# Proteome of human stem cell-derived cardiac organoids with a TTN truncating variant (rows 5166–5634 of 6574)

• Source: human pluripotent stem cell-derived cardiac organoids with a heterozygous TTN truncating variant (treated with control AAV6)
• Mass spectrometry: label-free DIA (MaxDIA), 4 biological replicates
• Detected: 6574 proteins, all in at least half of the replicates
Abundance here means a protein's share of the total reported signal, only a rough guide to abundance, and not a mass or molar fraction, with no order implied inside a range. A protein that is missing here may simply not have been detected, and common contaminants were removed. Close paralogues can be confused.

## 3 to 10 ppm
Gene	Accession
A0A6Q8PFP0	A0A6Q8PFP0
A4GALT	Q9NPC4
AAGAB	Q6PD74
ABCB8	Q9NUT2
ACAD11	Q709F0
ACP7	Q6ZNF0
ADAMTSL4	Q6UY14
AGPAT5	Q9NUQ2
AJUBA	Q96IF1
AKR1B10	O60218
AKT3	Q9Y243
AMPD3	Q01432
ANAPC16	Q96DE5
ANGPTL2	Q9UKU9
ANOS1	P23352
AP4E1	Q9UPM8
AP4S1	Q9Y587
ARFRP1	Q13795
ARHGAP10	A1A4S6
ARHGAP12	Q8IWW6
ARHGEF17	Q96PE2
ARK2N	Q96B23
ARL15	Q9NXU5
ARL5B	Q96KC2
ARMC9	Q7Z3E5
ARPIN	Q7Z6K5
ARSD	P51689
ARSK	Q6UWY0
ART3	Q13508
ATAT1	Q5SQI0
ATP6V1F	Q16864
ATP8A1	Q9Y2Q0
ATXN1L	P0C7T5
AUP1	Q9Y679
B3GLCT	Q6Y288
BARGIN/SH3BP1	Q6ZT62
BCL9L	Q86UU0
BEND3	Q5T5X7
BIN1	O00499
BIRC2	Q13490
BMP7	P18075
BOLA1	Q9Y3E2
BOLA3	Q53S33
BRD2	P25440
BRD8	Q9H0E9
BSDC1	Q9NW68
BUD23	O43709
C17orf75	Q9HAS0
C3orf20	Q8ND61
C9orf78	Q9NZ63
CA2	P00918
CABIN1	Q9Y6J0
CACNA1C	Q13936
CACUL1	Q86Y37
CANT1	Q8WVQ1
CBL	P22681
CBX8	Q9HC52
CCDC134	Q9H6E4
CCDC43	Q96MW1
CCDC80	Q76M96
CCDC85C	A6NKD9
CCDC9	Q9Y3X0
CCNH	P51946
CCNT2	O60583
CCZ1B/CCZ1	P86790
CDC42BPA	Q5VT25
CDH1	P12830
CELSR1	Q9NYQ6
CENPE	Q02224
CERS2	Q96G23
CHD1L	Q86WJ1
CHUK	O15111
CILP2	Q8IUL8
CNPY4	Q8N129
COMMD4	Q9H0A8
COQ8B	Q96D53
CPD	O75976
CRADD	P78560
CRLF3	Q8IUI8
CRYL1	Q9Y2S2
CSNK1G3	Q9Y6M4
CTCF	P49711
CTTNBP2NL	Q9P2B4
CUEDC2	Q9H467
CWC22	Q9HCG8
CWC27	Q6UX04
CWH43	Q9H720
CYB5R2	Q6BCY4
CYP1B1	Q16678
CYP4F22	Q6NT55
D2HGDH	Q8N465
DCP1B	Q8IZD4
DCTPP1	Q9H773
DDA1	Q9BW61
DDX49	Q9Y6V7
DDX51	Q8N8A6
DECR2	Q9NUI1
DENND5A	Q6IQ26
DGKI	O75912
DHPS	P49366
DHRS7	Q9Y394
DHRSX	Q8N5I4
DHX37	Q8IY37
DHX57	Q6P158
DLG3	Q92796
DMAC2	Q9NW81
DNAH17	Q9UFH2
DNAJB12	Q9NXW2
DNASE1L3	Q13609
DNM1	Q05193
DNM3	Q9UQ16
DOCK6	Q96HP0
DPCD	Q9BVM2
DPH6	Q7L8W6
DUS3L	Q96G46
ECD	O95905
ECHDC2	Q86YB7
EDNRA	P25101
EHD2	Q9NZN4
EIF4ENIF1	Q9NRA8
ENG	P17813
ENPEP	Q07075
EPHB2	P29323
ERAL1	O75616
ESS2	Q96DF8
EVL	Q9UI08
F8A1	P23610
FADS1	O60427
FAM171A2	A8MVW0
FAM20B	O75063
FAM91A1	Q658Y4
FDX2	Q6P4F2
FGF10	O15520
FGFR1OP2	Q9NVK5
FHIP2A	Q5W0V3
FRG1	Q14331
FRYL	O94915
FRZB	Q92765
FSD1	Q9BTV5
FYTTD1	Q96QD9
GALNT7	Q86SF2
GAPDHS	O14556
GBA3	Q9H227
GDAP1	A0A6Q8PFF4
GDPGP1	Q6ZNW5
GEMIN2	O14893
GFOD1	Q9NXC2
GGCX	P38435
GINS3	Q9BRX5
GK/GK3	P32189
GNG7	O60262
GOLGA1	Q92805
GOLPH3L	Q9H4A5
GPAT4	Q86UL3
GPR107	Q5VW38
GRB10	Q13322
GSKIP	Q9P0R6
GSTA2/GSTA1/GSTA3	P09210
GTF2H4	Q92759
GTPBP3	Q969Y2
GUCY1A1	Q02108
GXYLT1	Q4G148
HEG1	Q9ULI3
HEPHL1	Q6MZM0
HGSNAT	Q68CP4
HLTF	Q14527
HMOX1	P09601
HOOK1	Q9UJC3
HSP90AA4P	Q58FG1
HSPA1L	P34931
IFRD1	O00458
IFT140	Q96RY7
IGFBP2	P18065
IL36RN	Q9UBH0
INTS10	Q9NVR2
INTS5	Q6P9B9
INTS8	Q75QN2
IRAK1	P51617
ISG15	P05161
ITGA4	P13612
ITGA9	Q13797
IWS1	Q96ST2
JUN	P05412
KATNAL1	Q9BW62
KATNB1	Q9BVA0
KBTBD7/KBTBD6	Q8WVZ9
KCTD10	Q9H3F6
KCTD21	Q4G0X4
KCTD5	Q9NXV2
KCTD9	Q7L273
KDELR1	P24390
KDM5B	Q9UGL1
KHDC4	Q7Z7F0
KHK	P50053
KIAA1143	Q96AT1
KLHL18	O94889
KLHL31	Q9H511
KMT2A	Q03164
KMT2D	O14686
L3MBTL2	Q969R5
LCP1	P13796
LDAH	Q9H6V9
LGALSL	Q3ZCW2
LHPP	Q9H008
LIPE	Q05469
LIPT2	A6NK58
LMO4	P61968
LOXL4	Q96JB6
LPCAT1	Q8NF37
LPCAT2	Q7L5N7
LPCAT3	Q6P1A2
LRRC1	Q9BTT6
LRRC14	Q15048
LRWD1	Q9UFC0
LUC7L	Q9NQ29
MAGED1	Q9Y5V3
MALSU1	Q96EH3
MAN1A1	P33908
MAP1A	P78559
MAX	P61244
MBLAC2	Q68D91
MCRS1	Q96EZ8
METTL13	Q8N6R0
METTL16	Q86W50
MGAT2	Q10469
MIB1	Q86YT6
MICU1	Q9BPX6
MIEF1	Q9NQG6
MMP11	P24347
MSANTD2	Q6P1R3
MTRF1	O75570
MTRF1L	Q9UGC7
MTX3	Q5HYI7
MXRA8	Q9BRK3
MYL6B	P14649
NAF1	Q96HR8
NAT1	P18440
NAT14	Q8WUY8
NBN	O60934
NCAPG2	Q86XI2
NCAPH	Q15003
NCEH1	Q6PIU2
NCKIPSD	Q9NZQ3
NDE1	Q9NXR1
NECTIN1	Q15223
NEDD4L	Q96PU5
NFATC2	Q13469
NFKBIB	Q15653
NFYB	P25208
NHEJ1	Q9H9Q4
NHERF2	Q15599
NIN	Q8N4C6
NISCH	Q9Y2I1
NKAP	Q8N5F7
NME6	O75414
NMT2	O60551
NOL3	O60936
NOM1	Q5C9Z4
NOP16	Q9Y3C1
NOP9	Q86U38
NR2F2/NR2F1	P24468
NRBP2	Q9NSY0
NSD2	O96028
NSUN5	Q96P11
NSUN6	Q8TEA1
NUDT15	Q9NV35
NUF2	Q9BZD4
NVL	O15381
OGFOD3	Q6PK18
OGN	P20774
OLFML2A	Q68BL7
OPHN1	O60890
ORC4	O43929
OSGEPL1	Q9H4B0
OTUD7B	Q6GQQ9
OXNAD1	Q96HP4
P3H3	Q8IVL6
PAAF1	Q9BRP4
PABIR2	Q7Z309
PACS2	Q86VP3
PANK2	Q9BZ23
PARN	O95453
PCBP4	P57723
PDCD2	Q16342
PDCL	Q13371
PDF	Q9HBH1
PDLIM2	Q96JY6
PDSS2	Q86YH6
PEAK1	Q9H792
PEX7	O00628
PGAP1	Q75T13
PGS1	Q32NB8
PHC1	P78364
PHF21A	Q96BD5
PI4KB	Q9UBF8
PIGG	Q5H8A4
PIK3C3	Q8NEB9
PIP5K1C	O60331
PIPSL	A2A3N6
PITPNM1	O00562
PLXDC2	Q6UX71
PMF1	Q6P1K2
PNPLA6	Q8IY17
POLG	P54098
POLR2D	O15514
POLR2M	Q6EEV4
POLR3D	P05423
POLR3E	Q9NVU0
POLR3F	Q9H1D9
PPAN	Q9NQ55
PPM1K	Q8N3J5
PPP1R13L	Q8WUF5
PPP1R14B	Q96C90
PPP1R21	Q6ZMI0
PRDM15	P57071
PRIM2	P49643
PRKCD	Q05655
PRKD1	Q15139
PRMT6	Q96LA8
PRMT7	Q9NVM4
PRMT9	Q6P2P2
PROSER1	Q86XN7
PTDSS2	Q9BVG9
PTPRA	P18433
PTPRS	Q13332
PUS7	Q96PZ0
RAB11FIP5	Q9BXF6
RAB25	P57735
RAB3D	O95716
RAD17	O75943
RALGPS2	Q86X27
RBM15B	Q8NDT2
RBM19	Q9Y4C8
RBM27	Q9P2N5
REEP6	Q96HR9
RGL2	O15211
RGS3	P49796
RHOB	P62745
RILP	Q96NA2
RIOK3	O14730
RMDN2	Q96LZ7
RNF17	Q9BXT8
RNF25	Q96BH1
RNF31	Q96EP0
RNGTT	O60942
RPP21	Q9H633
RPP25	Q9BUL9
RRP8	O43159
RRS1	Q15050
S1PR1	P21453
SARAF	Q96BY9
SARM1	Q6SZW1
SCAF1	Q9H7N4
SCFD2	Q8WU76
SDAD1	Q9NVU7
SDC4	P31431
SELENOI	Q9C0D9
SELENOO	Q9BVL4
SERPINB7	O75635
SETDB1	Q15047
SFRP5	Q5T4F7
SIL1	Q9H173
SLC16A7	O60669
SLC27A1	Q6PCB7
SLC2A4	P14672
SLC30A5	Q8TAD4
SLC30A7	Q8NEW0
SLC35B2	Q8TB61
SLC38A1	Q9H2H9
SLC38A10	Q9HBR0
SLC4A2	P04920
SMAD3	P84022
SMARCAD1	Q9H4L7
SMDT1	Q9H4I9
SMG7	Q92540
SNX8	Q9Y5X2
SORCS1	Q8WY21
SORCS2	Q96PQ0
SPART	Q8N0X7
SPAST	Q9UBP0
SPECC1	Q5M775
SPINDOC	Q9BUA3
SPOCK1	Q08629
SPRYD7	Q5W111
SPTLC2	O15270
SQLE	Q14534
SRCAP	Q6ZRS2
SRPK2	P78362
SSH3	Q8TE77
STARD13	Q9Y3M8
STARD3NL	O95772
STARD7	Q9NQZ5
STEEP1	Q9H5V9
STK11IP	Q8N1F8
STK33	Q9BYT3
SUZ12	Q15022
SYNGR1	O43759
TADA3	O75528
TAF10	Q12962
TAF2	Q6P1X5
TAF6	P49848
TAPT1	Q6NXT6
TARBP2	Q15633
TBC1D10B	Q4KMP7
TBC1D22A	Q8WUA7
TBC1D23	Q9NUY8
TBC1D9B	Q66K14
TBX5	Q99593
TEFM	Q96QE5
TERF2	Q15554
TFB1M	Q8WVM0
TFB2M	Q9H5Q4
THEM4	Q5T1C6
TLE5	Q08117
TMEM168	Q9H0V1
TMEM181	Q9P2C4
TMEM209	Q96SK2
TMEM223	A0PJW6
TMEM63B	Q5T3F8
TMEM87A	Q8NBN3
TOP3B	O95985
TRAPPC2L	Q9UL33
TREX2	Q9BQ50
TRIM65	Q6PJ69
TSEN15	Q8WW01
TTC19	Q6DKK2
TTC27	Q6P3X3
TTC28	Q96AY4
TTI1	O43156
TUBB8B	A6NNZ2
TXLNG	Q9NUQ3
UBE2T	Q9NPD8
UBXN4	Q92575
UNG	P13051
UNK	Q9C0B0
UROC1	Q96N76
USE1	Q9NZ43
UTP14A	Q9BVJ6
UTP18	Q9Y5J1
UTP20	O75691
UTY	O14607
UXS1	Q8NBZ7
UXT	Q9UBK9
VANGL1	Q8TAA9
VEZT	Q9HBM0
VIPAS39	Q9H9C1
WAPL	Q7Z5K2
WASF1	Q92558
WDFY3	Q8IZQ1
WDHD1	O75717
WDR19	Q8NEZ3
WDR4	P57081
WDR73	Q6P4I2
WIPI1	Q5MNZ9
YPEL5	P62699
YRDC	Q86U90
YTHDC2	Q9H6S0
ZBTB37	Q5TC79
ZC3H4	Q9UPT8
ZCCHC24	Q8N2G6
ZFAND1	Q8TCF1
ZFPL1	O95159
ZFYVE21	Q9BQ24
ZFYVE26	Q68DK2
ZMYND11	Q15326
ZNF143/ZNF76	P52747
ZNF579	Q8NAF0

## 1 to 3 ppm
Gene	Accession
MARK3	P27448
UBE2C	O00762